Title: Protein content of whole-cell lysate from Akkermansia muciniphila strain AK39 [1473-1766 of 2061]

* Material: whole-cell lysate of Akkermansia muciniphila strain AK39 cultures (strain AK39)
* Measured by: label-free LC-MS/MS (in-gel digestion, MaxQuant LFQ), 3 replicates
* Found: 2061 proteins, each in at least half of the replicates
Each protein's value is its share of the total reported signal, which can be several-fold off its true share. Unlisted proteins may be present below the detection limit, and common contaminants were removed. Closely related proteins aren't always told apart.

rank	gene_or_accession	description	abundance (ppm)	found_in
1473	WP_102722306.1	hypothetical protein	35	3/3
1474	WP_102721114.1	glycosyltransferase	34	3/3
1475	WP_205575876.1	hypothetical protein	34	3/3
1476	WP_102721183.1	tRNA (adenosine(37)-N6)-threonylcarbamoyltransferase complex transferase subunit TsaD	34	3/3
1477	WP_102721990.1	pirin family protein	34	3/3
1478	WP_256943612.1	DNA mismatch repair protein MutS	34	3/3
1479	WP_022397049.1	glutaminase A	34	3/3
1480	WP_022196908.1	ATP-binding cassette domain-containing protein	34	3/3
1481	WP_022197523.1	4-hydroxythreonine-4-phosphate dehydrogenase PdxA	34	3/3
1482	WP_180970944.1	polysaccharide deacetylase family protein	34	3/3
1483	WP_022396812.1	MerR family DNA-binding transcriptional regulator	34	3/3
1484	WP_102721771.1	ATP-dependent DNA helicase	34	3/3
1485	WP_022396650.1	nickel pincer cofactor biosynthesis protein LarC	34	3/3
1486	WP_102721997.1	sugar MFS transporter	34	3/3
1487	WP_102736228.1	2-iminoacetate synthase ThiH	34	3/3
1488	WP_102721541.1	ATP-dependent helicase	33	3/3
1489	WP_180971039.1	hypothetical protein	33	3/3
1490	WP_128191250.1	hypothetical protein	33	3/3
1491	WP_102721353.1	protein kinase	33	3/3
1492	WP_102721507.1	SAM-dependent methyltransferase	33	3/3
1493	WP_102733515.1	NADH-quinone oxidoreductase subunit M	33	3/3
1494	WP_102722748.1	glycoside hydrolase	33	3/3
1495	WP_180971043.1	NUDIX domain-containing protein	33	3/3
1496	WP_022397240.1	OsmC family protein	33	3/3
1497	WP_102735018.1	dTDP-glucose 4,6-dehydratase	33	3/3
1498	WP_180971795.1	C39 family peptidase	32	3/3
1499	WP_102721360.1	tRNA cyclic N6-threonylcarbamoyladenosine(37) synthase TcdA	32	3/3
1500	WP_102721549.1	glycoside hydrolase family 43 protein	32	3/3
1501	WP_102722740.1	homoserine O-acetyltransferase	32	3/3
1502	WP_180971038.1	tetratricopeptide repeat protein	32	3/3
1503	WP_102721471.1	formylglycine-generating enzyme family protein	32	3/3
1504	WP_240454347.1	SDR family oxidoreductase	32	3/3
1505	WP_102721473.1	hypothetical protein	32	3/3
1506	WP_102721299.1	hypothetical protein	32	3/3
1507	WP_046434597.1	MBL fold metallo-hydrolase	32	3/3
1508	WP_180970972.1	transcription-repair coupling factor	32	3/3
1509	WP_161994117.1	DNA polymerase III subunit delta	32	3/3
1510	WP_180970992.1	ATP-dependent DNA helicase RecG	32	3/3
1511	WP_205597348.1	peptide chain release factor 2	32	3/3
1512	WP_022395995.1	exodeoxyribonuclease VII large subunit	32	3/3
1513	WP_102734694.1	bifunctional proline dehydrogenase/L-glutamate gamma-semialdehyde dehydrogenase	31	2/3
1514	WP_161994201.1	transglycosylase domain-containing protein	31	3/3
1515	WP_046437962.1	pyruvate kinase	31	3/3
1516	WP_022397159.1	Asp-tRNA(Asn)/Glu-tRNA(Gln) amidotransferase subunit GatC	31	2/3
1517	WP_161994072.1	thioredoxin family protein	31	3/3
1518	WP_102722011.1	alanine racemase	31	3/3
1519	WP_172621306.1	type I-C CRISPR-associated protein Cas7/Csd2	31	3/3
1520	WP_240454355.1	hypothetical protein	31	3/3
1521	WP_146019622.1	hypothetical protein	31	3/3
1522	WP_205575879.1	hypothetical protein	31	3/3
1523	WP_022396705.1	4-hydroxy-3-methylbut-2-enyl diphosphate reductase	31	3/3
1524	WP_102734307.1	type IIA DNA topoisomerase subunit B	31	3/3
1525	WP_022397703.1	MBL fold metallo-hydrolase	31	3/3
1526	WP_102721238.1	DUF2851 family protein	31	3/3
1527	WP_102721866.1	sigma-54 dependent transcriptional regulator	30	3/3
1528	WP_205597359.1	OmpA family protein	30	3/3
1529	WP_102734575.1	alpha amylase C-terminal domain-containing protein	30	3/3
1530	WP_022396152.1	phytoene/squalene synthase family protein	30	3/3
1531	WP_180971792.1	cob(I)yrinic acid a,c-diamide adenosyltransferase	30	3/3
1532	WP_102721166.1	hypothetical protein	30	3/3
1533	WP_094140457.1	Mur ligase family protein	30	3/3
1534	WP_232051419.1	DNA adenine methylase	30	3/3
1535	WP_094139289.1	PDZ domain-containing protein	30	3/3
1536	WP_240454297.1	phosphoribosylformimino-5-aminoimidazole carboxamide ribotide isomerase	30	3/3
1537	WP_146018134.1	hypothetical protein	30	3/3
1538	WP_102734792.1	HAD family hydrolase	30	3/3
1539	WP_022196910.1	hypothetical protein	30	3/3
1540	WP_102722870.1	dTDP-glucose 4,6-dehydratase	30	3/3
1541	WP_102722047.1	HAMP domain-containing histidine kinase	30	3/3
1542	WP_102721891.1	glycoside hydrolase family 75 protein	30	3/3
1543	WP_102722836.1	nucleoside triphosphate pyrophosphohydrolase	30	3/3
1544	WP_102721950.1	23S rRNA (adenine(2503)-C(2))-methyltransferase RlmN	30	3/3
1545	WP_022396121.1	trypsin-like peptidase domain-containing protein	30	3/3
1546	WP_022197787.1	glycosyltransferase family 8 protein	30	3/3
1547	WP_102721274.1	ATP-dependent helicase	30	3/3
1548	WP_161994137.1	hypothetical protein	30	3/3
1549	WP_240454349.1	alkaline phosphatase family protein	30	3/3
1550	WP_102727825.1	recombination mediator RecR	29	3/3
1551	WP_022398346.1	glycoside hydrolase family 57 protein	29	3/3
1552	WP_022396034.1	aminopeptidase	29	3/3
1553	WP_102722088.1	sigma-70 family RNA polymerase sigma factor	29	3/3
1554	gmhA	Phosphoheptose isomerase	29	2/3
1555	WP_022396267.1	SDR family oxidoreductase	29	3/3
1556	WP_102722139.1	NgoFVII family restriction endonuclease	29	3/3
1557	WP_128153809.1	hypothetical protein	29	3/3
1558	WP_046434574.1	phosphopyruvate hydratase	29	2/3
1559	WP_240454353.1	3D domain-containing protein	29	3/3
1560	WP_180971776.1	DUF2339 domain-containing protein	29	3/3
1561	WP_031931486.1	rubrerythrin	29	3/3
1562	WP_102722022.1	biopolymer transporter ExbD	29	3/3
1563	WP_128153499.1	hypothetical protein	29	3/3
1564	WP_240454313.1	lipid-A-disaccharide synthase	29	3/3
1565	WP_022398064.1	GTPase domain-containing protein	29	3/3
1566	WP_102722488.1	zinc-binding dehydrogenase	29	3/3
1567	WP_102721000.1	ABC transporter permease	29	3/3
1568	WP_205575937.1	hypothetical protein	28	3/3
1569	WP_128153718.1	hypothetical protein	28	3/3
1570	WP_102722546.1	NADH-quinone oxidoreductase subunit N	28	3/3
1571	WP_022396717.1	carboxynorspermidine decarboxylase	28	3/3
1572	WP_022396501.1	D-alanyl-D-alanine carboxypeptidase	28	3/3
1573	WP_012419296.1	MBL fold metallo-hydrolase	28	3/3
1574	WP_180970941.1	tetratricopeptide repeat protein	28	3/3
1575	WP_102734415.1	tRNA (adenosine(37)-N6)-threonylcarbamoyltransferase complex transferase subunit TsaD	28	3/3
1576	WP_102722308.1	pyrroline-5-carboxylate reductase	28	3/3
1577	WP_244060113.1	MBL fold metallo-hydrolase	28	3/3
1578	WP_240454340.1	peptidoglycan endopeptidase	28	3/3
1579	WP_128191248.1	hypothetical protein	28	3/3
1580	WP_012419746.1	hypothetical protein	28	3/3
1581	WP_102721419.1	prephenate dehydratase	28	3/3
1582	WP_102734894.1	16S rRNA (cytidine(1402)-2-O)-methyltransferase	28	3/3
1583	WP_022397153.1	hypothetical protein	28	3/3
1584	WP_102721283.1	N-acetylmuramoyl-L-alanine amidase	28	3/3
1585	WP_022397492.1	BatA and WFA domain-containing protein	28	3/3
1586	WP_161994082.1	SHD1 domain-containing protein	28	3/3
1587	WP_215832632.1	ribonuclease HIII	28	3/3
1588	WP_022397151.1	serine protease	27	3/3
1589	WP_012421152.1	nickel-dependent hydrogenase large subunit	27	3/3
1590	WP_146018186.1	WecB/TagA/CpsF family glycosyltransferase	27	3/3
1591	WP_102721563.1	7-carboxy-7-deazaguanine synthase QueE	27	3/3
1592	WP_102722188.1	hypothetical protein	27	3/3
1593	WP_022397041.1	hypothetical protein	27	3/3
1594	WP_102734502.1	rRNA pseudouridine synthase	27	3/3
1595	WP_022397745.1	hypothetical protein	27	3/3
1596	WP_180971076.1	peptidylprolyl isomerase	27	3/3
1597	WP_022396830.1	elongation factor P	27	3/3
1598	WP_102721310.1	helix-turn-helix domain-containing GNAT family N-acetyltransferase	27	3/3
1599	WP_102734315.1	N-acetylmuramoyl-L-alanine amidase	27	3/3
1600	WP_022198659.1	dihydroorotase	26	3/3
1601	WP_102721986.1	TlyA family RNA methyltransferase	26	3/3
1602	WP_102752994.1	DEAD/DEAH box helicase	26	3/3
1603	WP_161994202.1	DNA recombination protein RmuC	26	3/3
1604	WP_102728776.1	beta-N-acetylhexosaminidase	26	3/3
1605	WP_102721313.1	agmatine deiminase family protein	26	3/3
1606	WP_102733707.1	L-threonylcarbamoyladenylate synthase	26	3/3
1607	WP_240454375.1	ATP-binding cassette domain-containing protein	26	3/3
1608	WP_102721023.1	transglycosylase domain-containing protein	26	3/3
1609	WP_022198677.1	ParB/RepB/Spo0J family partition protein	26	3/3
1610	WP_102721735.1	SoxR reducing system RseC family protein	25	3/3
1611	WP_022396351.1	cation:proton antiporter	25	3/3
1612	WP_094137922.1	transglycosylase domain-containing protein	25	3/3
1613	WP_146017867.1	hypothetical protein	25	3/3
1614	WP_102722894.1	hypothetical protein	25	3/3
1615	WP_102722632.1	hypothetical protein	25	3/3
1616	WP_102734896.1	hypothetical protein	25	3/3
1617	WP_022398279.1	sulfatase-like hydrolase/transferase	25	3/3
1618	WP_205597320.1	DUF1330 domain-containing protein	25	3/3
1619	WP_102722281.1	NADH:flavin oxidoreductase	25	3/3
1620	WP_102721447.1	hypothetical protein	25	3/3
1621	WP_102722532.1	prepilin-type N-terminal cleavage/methylation domain-containing protein	25	2/3
1622	WP_102721829.1	discoidin domain-containing protein	25	3/3
1623	WP_102734837.1	hypothetical protein	25	3/3
1624	WP_102721420.1	hypothetical protein	25	3/3
1625	WP_102721161.1	alpha/beta fold hydrolase	24	3/3
1626	WP_022397585.1	hypothetical protein	24	2/3
1627	WP_102722893.1	SUMF1/EgtB/PvdO family nonheme iron enzyme	24	3/3
1628	WP_102753009.1	hypothetical protein	24	2/3
1629	WP_102721164.1	GDSL-type esterase/lipase family protein	24	3/3
1630	WP_046437071.1	hypothetical protein	24	3/3
1631	WP_161994081.1	thioredoxin-like domain-containing protein	24	3/3
1632	WP_022395959.1	hypothetical protein	23	3/3
1633	WP_022397813.1	tRNA guanosine(34) transglycosylase Tgt	23	3/3
1634	WP_180972935.1	sugar O-acetyltransferase	23	3/3
1635	WP_102722902.1	hypothetical protein	23	2/3
1636	WP_102721869.1	recombination protein O N-terminal domain-containing protein	23	3/3
1637	WP_240454314.1	dihydroorotase	23	3/3
1638	WP_102721995.1	L-fuculokinase	23	3/3
1639	WP_205575910.1	site-specific DNA-methyltransferase	23	3/3
1640	WP_146018203.1	hypothetical protein	23	3/3
1641	WP_180971802.1	LicD family protein	23	3/3
1642	WP_102721005.1	DNA polymerase IV	23	3/3
1643	WP_102722429.1	polysaccharide biosynthesis tyrosine autokinase	23	3/3
1644	WP_012420244.1	magnesium transporter CorA family protein	22	3/3
1645	WP_102721422.1	Nif3-like dinuclear metal center hexameric protein	22	3/3
1646	WP_022397554.1	alpha/beta hydrolase	22	3/3
1647	WP_102721095.1	bifunctional folylpolyglutamate synthase/dihydrofolate synthase	22	3/3
1648	WP_102721087.1	serine hydrolase	22	3/3
1649	WP_102721601.1	glycosyltransferase	22	3/3
1650	WP_022396280.1	ABC transporter permease	22	3/3
1651	WP_102727822.1	hypothetical protein	22	3/3
1652	WP_102721076.1	FAD-binding protein	22	3/3
1653	WP_161994032.1	DUF4065 domain-containing protein	22	3/3
1654	WP_180971135.1	TatD family hydrolase	22	3/3
1655	WP_035196622.1	aminotransferase class I/II-fold pyridoxal phosphate-dependent enzyme	22	3/3
1656	WP_022396897.1	UvrD-helicase domain-containing protein	22	3/3
1657	WP_022397999.1	chloride channel protein	22	3/3
1658	WP_102741914.1	sugar transferase	22	3/3
1659	WP_102721315.1	U32 family peptidase	22	3/3
1660	WP_102722040.1	mechanosensitive ion channel family protein	22	3/3
1661	WP_102722043.1	twin-arginine translocase subunit TatC	22	3/3
1662	WP_102722633.1	adenosylmethionine--8-amino-7-oxononanoate transaminase	22	3/3
1663	WP_022198214.1	hypothetical protein	22	3/3
1664	WP_022398223.1	leucyl/phenylalanyl-tRNA--protein transferase	22	3/3
1665	WP_205597361.1	ferrous iron transport protein B	22	3/3
1666	WP_244060104.1	DNA mismatch repair protein MutS	22	3/3
1667	WP_180970918.1	Swt1 family HEPN domain-containing protein	22	3/3
1668	WP_102722445.1	hypothetical protein	22	3/3
1669	WP_180970955.1	OmpA family protein	22	3/3
1670	WP_102722654.1	hypothetical protein	22	3/3
1671	WP_102722634.1	biotin synthase BioB	22	3/3
1672	WP_102721727.1	Gfo/Idh/MocA family oxidoreductase	21	3/3
1673	WP_102721349.1	DNA mismatch repair endonuclease MutL	21	3/3
1674	WP_102733969.1	ferritin-like domain-containing protein	21	3/3
1675	WP_102721144.1	N-acetyltransferase	21	3/3
1676	WP_102722533.1	tRNA dihydrouridine synthase DusB	21	3/3
1677	WP_102734598.1	hypothetical protein	21	3/3
1678	WP_022396005.1	23S rRNA (pseudouridine(1915)-N(3))-methyltransferase RlmH	21	3/3
1679	WP_094139544.1	M15 family metallopeptidase	21	3/3
1680	WP_180971072.1	rRNA maturation RNase YbeY	21	2/3
1681	WP_180970991.1	DUF3592 domain-containing protein	21	2/3
1682	WP_102721375.1	single-stranded-DNA-specific exonuclease RecJ	21	2/3
1683	WP_102722016.1	ABC transporter permease	21	3/3
1684	WP_102722668.1	hypothetical protein	21	3/3
1685	WP_102733701.1	dTDP-4-amino-4,6-dideoxygalactose transaminase	21	3/3
1686	WP_102722198.1	class I SAM-dependent RNA methyltransferase	21	3/3
1687	WP_022396760.1	low molecular weight protein arginine phosphatase	21	3/3
1688	WP_022397398.1	tetratricopeptide repeat protein	21	3/3
1689	WP_240454360.1	hypothetical protein	21	3/3
1690	WP_102721135.1	hypothetical protein	20	3/3
1691	WP_146018251.1	hypothetical protein	20	3/3
1692	WP_102734066.1	cytochrome c biogenesis protein CcsA	20	3/3
1693	WP_102722217.1	GDSL-type esterase/lipase family protein	20	3/3
1694	WP_102721599.1	glycosyltransferase family 8 protein	20	3/3
1695	WP_161994087.1	1,4-dihydroxy-2-naphthoate octaprenyltransferase	20	3/3
1696	WP_022396810.1	multidrug efflux RND transporter permease subunit	20	3/3
1697	WP_205575903.1	hypothetical protein	20	3/3
1698	WP_147553815.1	amino acid ABC transporter ATP-binding protein	20	3/3
1699	WP_161994048.1	AsmA-like C-terminal region-containing protein	20	3/3
1700	WP_102721824.1	amidohydrolase	20	3/3
1701	WP_102722721.1	LptF/LptG family permease	20	3/3
1702	WP_180971077.1	CatA-like O-acetyltransferase	20	2/3
1703	WP_102733383.1	phosphomethylpyrimidine synthase ThiC	20	3/3
1704	WP_232051421.1	NADH:flavin oxidoreductase	19	3/3
1705	WP_102722666.1	haloacid dehalogenase-like hydrolase	19	3/3
1706	WP_022395962.1	catalase HPII	19	2/3
1707	WP_102722714.1	SEL1-like repeat protein	19	3/3
1708	WP_102722541.1	polyprenyl synthetase family protein	19	3/3
1709	WP_022397737.1	ATP-binding cassette domain-containing protein	19	3/3
1710	WP_162000099.1	hypothetical protein	19	3/3
1711	WP_022397739.1	hypothetical protein	19	3/3
1712	mnmA	tRNA-specific 2-thiouridylase MnmA	19	3/3
1713	WP_012419089.1	replication-associated recombination protein A	19	3/3
1714	WP_102721123.1	non-canonical purine NTP pyrophosphatase	19	3/3
1715	WP_146019618.1	GYF domain-containing protein	19	3/3
1716	WP_232051482.1	hypothetical protein	19	3/3
1717	WP_102722212.1	rubrerythrin family protein	19	3/3
1718	WP_046437896.1	AAA family ATPase	19	3/3
1719	WP_022398264.1	tetratricopeptide repeat protein	19	3/3
1720	WP_102721301.1	sensor histidine kinase KdpD	19	3/3
1721	WP_046436771.1	hypothetical protein	19	3/3
1722	WP_012420842.1	MerR family transcriptional regulator	19	2/3
1723	WP_102722561.1	SLC13 family permease	19	3/3
1724	WP_102734956.1	HAD hydrolase-like protein	19	2/3
1725	WP_102733199.1	hypothetical protein	19	2/3
1726	WP_102722103.1	LysM peptidoglycan-binding domain-containing protein	19	3/3
1727	WP_146018155.1	alpha/beta hydrolase	18	3/3
1728	WP_102721952.1	L-threonylcarbamoyladenylate synthase	18	3/3
1729	WP_022396220.1	histidinol-phosphatase	18	3/3
1730	WP_012420265.1	putative manganese-dependent inorganic diphosphatase	18	3/3
1731	WP_035196850.1	hypothetical protein	18	2/3
1732	WP_102722650.1	M23 family metallopeptidase	18	3/3
1733	WP_180971029.1	pyridoxamine 5-phosphate oxidase family protein	18	2/3
1734	WP_102721796.1	CHASE2 domain-containing protein	18	2/3
1735	WP_031930731.1	FAD-dependent oxidoreductase	18	3/3
1736	WP_146018172.1	DUF3313 domain-containing protein	18	3/3
1737	WP_146019631.1	hypothetical protein	18	2/3
1738	WP_087393553.1	hypothetical protein	18	3/3
1739	WP_102733679.1	tetratricopeptide repeat protein	18	3/3
1740	WP_022397342.1	radical SAM family heme chaperone HemW	18	3/3
1741	WP_180970914.1	protein phosphatase 2C domain-containing protein	18	3/3
1742	WP_102722669.1	GNAT family N-acetyltransferase	18	3/3
1743	WP_102722454.1	polysaccharide biosynthesis/export family protein	18	3/3
1744	WP_102721680.1	radical SAM protein	18	3/3
1745	WP_102721706.1	AI-2E family transporter	18	3/3
1746	WP_102721607.1	SLC13 family permease	17	3/3
1747	WP_102721240.1	terpene cyclase/mutase family protein	17	3/3
1748	WP_102732851.1	MlaD family protein	17	3/3
1749	WP_022396654.1	ribosome small subunit-dependent GTPase A	17	3/3
1750	WP_102722027.1	chorismate-binding protein	17	3/3
1751	WP_102721253.1	aminotransferase class V-fold PLP-dependent enzyme	17	3/3
1752	WP_102721217.1	ROK family protein	17	3/3
1753	WP_102722267.1	DUF3750 domain-containing protein	17	3/3
1754	WP_240454356.1	murein L,D-transpeptidase	17	3/3
1755	WP_102721165.1	hypothetical protein	17	3/3
1756	WP_240454365.1	sugar-binding protein	17	3/3
1757	WP_022397229.1	ankyrin repeat domain-containing protein	17	3/3
1758	WP_022397874.1	hypothetical protein	17	3/3
1759	WP_022398215.1	L-aspartate oxidase	17	3/3
1760	WP_232051423.1	terpene cyclase/mutase family protein	17	3/3
1761	WP_084042723.1	alanine racemase	17	3/3
1762	WP_102721032.1	M20/M25/M40 family metallo-hydrolase	17	3/3
1763	WP_128153897.1	MG2 domain-containing protein	17	3/3
1764	WP_102734484.1	8-amino-7-oxononanoate synthase	17	3/3
1765	WP_102721966.1	pyridoxal phosphate-dependent aminotransferase	17	3/3
1766	WP_102721261.1	sulfatase-like hydrolase/transferase	17	3/3